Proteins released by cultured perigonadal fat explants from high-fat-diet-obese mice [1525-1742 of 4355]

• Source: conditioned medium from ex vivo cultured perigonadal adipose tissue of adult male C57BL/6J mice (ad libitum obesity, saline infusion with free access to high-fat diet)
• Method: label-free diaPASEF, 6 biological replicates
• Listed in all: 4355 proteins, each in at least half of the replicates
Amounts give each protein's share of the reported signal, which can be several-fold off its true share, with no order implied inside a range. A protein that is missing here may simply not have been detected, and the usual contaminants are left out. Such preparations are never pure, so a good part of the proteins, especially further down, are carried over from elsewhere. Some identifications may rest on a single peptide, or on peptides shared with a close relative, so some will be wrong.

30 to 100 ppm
symbol	protein	annotated in
Aars1	Alanine--tRNA ligase, cytoplasmic	cytoplasm and nucleus
Ablim2	Actin-binding LIM protein 2	cytoplasm
Acaa1a	3-ketoacyl-CoA thiolase A, peroxisomal	peroxisome
Acadsb	Short/branched chain specific acyl-CoA dehydrogenase, mitochondrial	mitochondrion
Acot7	Cytosolic acyl coenzyme A thioester hydrolase	cytoplasm and cytosol
Actr10	Actin-related protein 10	cytoplasm and cytoskeleton
Acy1	Aminoacylase-1	cytoplasm
Adi1	Acireductone dioxygenase	cytoplasm and nucleus
Adprh	ADP-ribosylhydrolase ARH1	
Adss2	Adenylosuccinate synthetase isozyme 2	cytoplasm and mitochondrion
Akr1b7	Aldo-keto reductase family 1 member B7	cytoplasm
Akt1s1	Proline-rich AKT1 substrate 1	cytoplasm and cytosol
Aldh16a1	Aldehyde dehydrogenase family 16 member A1	
Ang	Angiogenin	secreted and nucleus
Anp32e	Acidic leucine-rich nuclear phosphoprotein 32 family member E	cytoplasm and nucleus
Ap1m1	AP-1 complex subunit mu-1	Golgi and cytoplasmic vesicle
Ap3b1	AP-3 complex subunit beta-1	cytoplasmic vesicle and clathrin-coated vesicle membrane
Ap3d1	AP-3 complex subunit delta-1	cytoplasm and Golgi
Apod	Apolipoprotein D	secreted
Apoo	MICOS complex subunit Mic26	mitochondrion and endoplasmic reticulum
Arpc1a	Actin-related protein 2/3 complex subunit 1A	cytoplasm and cytoskeleton
Atg16l1	Autophagy-related protein 16-1	cytoplasm and preautophagosomal structure membrane
Babam1	BRISC and BRCA1-A complex member 1	cytoplasm and nucleus
Bag2	BAG family molecular chaperone regulator 2	
Bid	BH3-interacting domain death agonist	cytoplasm and mitochondrion
Bola3	BolA-like protein 3	mitochondrion
C1s2	Complement C1s-1 subcomponent	secreted and cell surface
Ca13	Carbonic anhydrase 13	
Cab39l	Calcium-binding protein 39-like	
Cbx3	Chromobox protein homolog 3	nucleus
Ccl11	Eotaxin	secreted
Ccl6	C-C motif chemokine 6	secreted
Cct7	T-complex protein 1 subunit eta	cytoplasm
Cd2ap	CD2-associated protein	cytoplasm and cytoskeleton
Cnn1	Calponin-1	
Col1a1	Collagen alpha-1(I) chain	secreted and extracellular space
Commd10	COMM domain-containing protein 10	cytoplasm and nucleus
Coq9	Ubiquinone biosynthesis protein COQ9, mitochondrial	mitochondrion
Cox7a2	Cytochrome c oxidase subunit 7A2, mitochondrial	mitochondrion
Crp	C-reactive protein	secreted
Ctsc	Dipeptidyl peptidase 1	lysosome
Cul3	Cullin-3	nucleus and Golgi
Cul4a	Cullin-4A	
Cxcl10	C-X-C motif chemokine 10	secreted
Dap	Death-associated protein 1	
Dbnl	Drebrin-like protein	cytoplasm and cytoskeleton
Dcaf8	DDB1- and CUL4-associated factor 8	nucleus and cytoplasm
Dcps	m7GpppX diphosphatase	cytoplasm and nucleus
Dctn6	Dynactin subunit 6	cytoplasm and cytoskeleton
Dlg1	Disks large homolog 1	cell membrane and basolateral cell membrane
Dpp4	Dipeptidyl peptidase 4	secreted and cell membrane
Dpyd	Dihydropyrimidine dehydrogenase [NADP(+)]	cytoplasm
Dst	Dystonin	cytoplasm and cytoskeleton
Dtd1	D-aminoacyl-tRNA deacylase 1	nucleus and cytoplasm
Echdc3	Enoyl-CoA hydratase domain-containing protein 3, mitochondrial	mitochondrion
Edf1	Endothelial differentiation-related factor 1	cytoplasm and nucleus
Eif6	Eukaryotic translation initiation factor 6	cytoplasm and nucleus
Ephx1	Epoxide hydrolase 1	microsome membrane and endoplasmic reticulum
Epn1	Epsin-1	cytoplasm and cell membrane
F11r	Junctional adhesion molecule A	cell junction and tight junction
F13b	Coagulation factor XIII B chain	secreted
Fas	Tumor necrosis factor receptor superfamily member 6	cell membrane and membrane raft
Fau	Ubiquitin-like FUBI-ribosomal protein eS30 fusion protein	nucleus and cytoplasm
Fdps	Farnesyl pyrophosphate synthase	cytoplasm
Fgl2	Fibroleukin	secreted
Fmo1	Flavin-containing monooxygenase 1	endoplasmic reticulum
Fuom	Fucose mutarotase	
Ganc	Neutral alpha-glucosidase C	
Gas1	Growth arrest-specific protein 1	cell membrane
Gnai2	Guanine nucleotide-binding protein G(i) subunit alpha-2	cytoplasm and cytoskeleton
Gnaq	Guanine nucleotide-binding protein G(q) subunit alpha	cell membrane and Golgi
Gspt1	Eukaryotic peptide chain release factor GTP-binding subunit ERF3A	
H1-0	Histone H1.0	nucleus and chromosome
H2-K1	H-2 class I histocompatibility antigen, K-B alpha chain	membrane
H2az1/H2az2	Histone H2A.Z	nucleus and chromosome
Haus5	HAUS augmin-like complex subunit 5	cytoplasm and cytoskeleton
Hdlbp	Vigilin	cytoplasm and nucleus
Hexb	Beta-hexosaminidase subunit beta	lysosome and cytoplasmic vesicle
Hip1	Huntingtin-interacting protein 1	cytoplasm and nucleus
Hmgn5	High mobility group nucleosome-binding domain-containing protein 5	nucleus
Hnrnpm	Heterogeneous nuclear ribonucleoprotein M	nucleus
Hnrnpul2	Heterogeneous nuclear ribonucleoprotein U-like protein 2	nucleus
Hpcal1	Hippocalcin-like protein 1	membrane
Huwe1	E3 ubiquitin-protein ligase HUWE1	cytoplasm and nucleus
Hykk	Hydroxylysine kinase	cytoplasm
Iars1	Isoleucine--tRNA ligase, cytoplasmic	cytoplasm and cytosol
Ighv1-62-3/Ighv1-72	Ig heavy chain V region 1-62-3	
Igsf8	Immunoglobulin superfamily member 8	cell membrane
Ipo9	Importin-9	cytoplasm and nucleus
Isca2	Iron-sulfur cluster assembly 2 homolog, mitochondrial	mitochondrion
Isg15	Ubiquitin-like protein ISG15	cytoplasm and secreted
Jpt1	Jupiter microtubule associated homolog 1	nucleus and cytoplasm
Jpt2	Jupiter microtubule associated homolog 2	cytoplasm and nucleus
Lamtor1	Ragulator complex protein LAMTOR1	lysosome and late endosome membrane
Lbr	Delta(14)-sterol reductase LBR	nucleus and cytoplasm
Ldhc	L-lactate dehydrogenase C chain	cytoplasm
Letm1	Mitochondrial proton/calcium exchanger protein	mitochondrion
Lgals3bp	Galectin-3-binding protein	secreted and extracellular space
Lifr	Leukemia inhibitory factor receptor	cell membrane and secreted
Lpin1	Phosphatidate phosphatase LPIN1	mitochondrion and cytoplasm
Lrp1	Prolow-density lipoprotein receptor-related protein 1	cell membrane and membrane
Man2b1	Lysosomal alpha-mannosidase	lysosome
Map1s	Microtubule-associated protein 1S	nucleus and cytoplasm
Mat1a	S-adenosylmethionine synthase isoform type-1	
Mbl2	Mannose-binding protein C	secreted
Metap1	Methionine aminopeptidase 1	cytoplasm
Mettl26	Methyltransferase-like 26	
Mgp	Matrix Gla protein	secreted
Mgst1	Microsomal glutathione S-transferase 1	endoplasmic reticulum and mitochondrion
Mindy1	Ubiquitin carboxyl-terminal hydrolase MINDY-1	
Mob4	MOB-like protein phocein	cytoplasm and perinuclear region
Mpi	Mannose-6-phosphate isomerase	cytoplasm
Mrpl12	Large ribosomal subunit protein bL12m	mitochondrion
Mt2	Metallothionein-2	
Mthfd1	C-1-tetrahydrofolate synthase, cytoplasmic	cytoplasm
Mup2	Major urinary protein 2	secreted
Mydgf	Myeloid-derived growth factor	secreted and endoplasmic reticulum
Myo1c	Unconventional myosin-Ic	cytoplasm and nucleus
Ndrg1	Protein NDRG1	cytoplasm and cytosol
Ndufv2	NADH dehydrogenase [ubiquinone] flavoprotein 2, mitochondrial	mitochondrion
Nme3	Nucleoside diphosphate kinase 3	mitochondrion and cytoplasm
Nploc4	Nuclear protein localization protein 4 homolog	cytoplasm and cytosol
Nt5c2	Cytosolic purine 5'-nucleotidase	cytoplasm and cytosol
Opa1	Dynamin-like GTPase OPA1, mitochondrial	mitochondrion
Osbpl11	Oxysterol-binding protein-related protein 11	late endosome membrane and Golgi
Osbpl9	Oxysterol-binding protein-related protein 9	late endosome membrane and Golgi
P03977	Ig kappa chain V-III region 50S10.1	
Paox	Peroxisomal N(1)-acetyl-spermine/spermidine oxidase	peroxisome and cytoplasm
Papss2	Bifunctional 3'-phosphoadenosine 5'-phosphosulfate synthase 2	
Parvb	Beta-parvin	cell junction and focal adhesion
Pdcl3	Phosducin-like protein 3	cytoplasm and perinuclear region
Pdha1	Pyruvate dehydrogenase E1 component subunit alpha, somatic form, mitochondrial	mitochondrion
Pdxdc1	Pyridoxal-dependent decarboxylase domain-containing protein 1	
Pex19	Peroxisomal biogenesis factor 19	cytoplasm and peroxisome
Pgrmc1	Membrane-associated progesterone receptor component 1	microsome membrane and endoplasmic reticulum
Phldb1	Pleckstrin homology-like domain family B member 1	
Pin1	Peptidyl-prolyl cis-trans isomerase NIMA-interacting 1	nucleus and cytoplasm
Pitpna	Phosphatidylinositol transfer protein alpha isoform	cytoplasm and nucleus
Pla2g7	Platelet-activating factor acetylhydrolase	secreted and extracellular space
Plaa	Phospholipase A-2-activating protein	nucleus and cytoplasm
Ppa2	Inorganic pyrophosphatase 2, mitochondrial	mitochondrion
Ppm1f	Protein phosphatase 1F	
Ppm1g	Protein phosphatase 1G	nucleus and membrane
Ppp1cc	Serine/threonine-protein phosphatase PP1-gamma catalytic subunit	cytoplasm and nucleus
Ppp4c	Serine/threonine-protein phosphatase 4 catalytic subunit	cytoplasm and nucleus
Ppp6r3	Serine/threonine-protein phosphatase 6 regulatory subunit 3	cytoplasm and nucleus
Pqbp1	Polyglutamine-binding protein 1	nucleus and cytoplasmic granule
Proc	Vitamin K-dependent protein C	secreted and Golgi
Prpf19	Pre-mRNA-processing factor 19	nucleus and nucleoplasm
Prpsap2	Phosphoribosyl pyrophosphate synthase-associated protein 2	
Prune1	Exopolyphosphatase PRUNE1	cytoplasm and nucleus
Psmc5	26S proteasome regulatory subunit 8	cytoplasm and nucleus
Psmd2	26S proteasome non-ATPase regulatory subunit 2	
Pycr3	Pyrroline-5-carboxylate reductase 3	cytoplasm
Qki	KH domain-containing RNA-binding protein QKI	cytoplasm and nucleus
Rab22a	Ras-related protein Rab-22A	endosome membrane and cell membrane
Rangap1	Ran GTPase-activating protein 1	cytoplasm and nucleus
Rap1b	Ras-related protein Rap-1b	cell membrane and cytoplasm
Rarres2	Retinoic acid receptor responder protein 2	secreted
Rpl13a	Large ribosomal subunit protein uL13	cytoplasm
Rpl17	Large ribosomal subunit protein uL22	cytoplasm
Rpl28	Large ribosomal subunit protein eL28	cytoplasm
Rpl3	Large ribosomal subunit protein uL3	nucleus and nucleolus
Rpl34	Large ribosomal subunit protein eL34	cytoplasm and cytosol
Rprd1b	Regulation of nuclear pre-mRNA domain-containing protein 1B	nucleus
Rps26	Small ribosomal subunit protein eS26	cytoplasm and cytosol
Ruvbl1	RuvB-like 1	nucleus and nucleoplasm
Rwdd1	RWD domain-containing protein 1	
Saa1	Serum amyloid A-1 protein	secreted
Sepsecs	O-phosphoseryl-tRNA(Sec) selenium transferase	cytoplasm
Septin10	Septin-10	cytoplasm and cytoskeleton
Serpina10	Protein Z-dependent protease inhibitor	secreted
Serpina7	Thyroxine-binding globulin	secreted
Sf1	Splicing factor 1	nucleus
Sfpq	Splicing factor, proline- and glutamine-rich	nucleus and cytoplasm
Sfxn1	Sideroflexin-1	mitochondrion
Sgcb	Beta-sarcoglycan	cell membrane and sarcolemma
Sgce	Epsilon-sarcoglycan	cell membrane and sarcolemma
Sh3kbp1	SH3 domain-containing kinase-binding protein 1	cytoplasm and cytoskeleton
Slc25a24	Mitochondrial adenyl nucleotide antiporter SLC25A24	mitochondrion
Snrnp70	U1 small nuclear ribonucleoprotein 70 kDa	nucleus and nucleoplasm
Snrpb/Snrpn	Small nuclear ribonucleoprotein-associated protein B	cytoplasm and cytosol
Sort1	Sortilin	Golgi and endosome membrane
Spon1	Spondin-1	secreted and extracellular space
Spp2	Secreted phosphoprotein 24	secreted
Srp9	Signal recognition particle 9 kDa protein	cytoplasm
Stk10	Serine/threonine-protein kinase 10	cell membrane
Stk24	Serine/threonine-protein kinase 24	cytoplasm and nucleus
Stk38l	Serine/threonine-protein kinase 38-like	cytoplasm and cytoskeleton
Stx6	Syntaxin-6	Golgi and recycling endosome membrane
Sugt1	Protein SGT1 homolog	cytoplasm and nucleus
Sumo2	Small ubiquitin-related modifier 2	nucleus and pml body
Suox	Sulfite oxidase, mitochondrial	mitochondrion
Tcea1	Transcription elongation factor A protein 1	nucleus
Tceal5	Transcription elongation factor A protein-like 5	nucleus
Thyn1	Thymocyte nuclear protein 1	nucleus
Tln2	Talin-2	cytoplasm and cell junction
Tnks1bp1	182 kDa tankyrase-1-binding protein	nucleus and cytoplasm
Tom1l2	TOM1-like protein 2	
Tppp	Tubulin polymerization-promoting protein	Golgi and cytoplasm
Trappc6b	Trafficking protein particle complex subunit 6B	Golgi and endoplasmic reticulum
Triap1	TP53-regulated inhibitor of apoptosis 1	mitochondrion
Trip10	Cdc42-interacting protein 4	cytoplasm and cytoskeleton
Tufm	Elongation factor Tu, mitochondrial	mitochondrion
Twf2	Twinfilin-2	cytoplasm and cytoskeleton
Uba1	Ubiquitin-like modifier-activating enzyme 1	cytoplasm and mitochondrion
Ube2b	Ubiquitin-conjugating enzyme E2 B	cell membrane and nucleus
Ube2v2	Ubiquitin-conjugating enzyme E2 variant 2	
Ubxn1	UBX domain-containing protein 1	cytoplasm
Uchl5	Ubiquitin carboxyl-terminal hydrolase isozyme L5	cytoplasm and nucleus
Uqcrfs1	Cytochrome b-c1 complex subunit Rieske, mitochondrial	mitochondrion
Uqcrh	Cytochrome b-c1 complex subunit 6, mitochondrial	mitochondrion
Urod	Uroporphyrinogen decarboxylase	cytoplasm and cytosol
Vbp1	Prefoldin subunit 3	cytoplasm and nucleus
Wdr11	WD repeat-containing protein 11	cytoplasm and cytoskeleton
Wdr77	Methylosome protein WDR77	nucleus and cytoplasm
Ybx1	Y-box-binding protein 1	cytoplasm and nucleus
Zpr1	Zinc finger protein ZPR1	nucleus and cytoplasm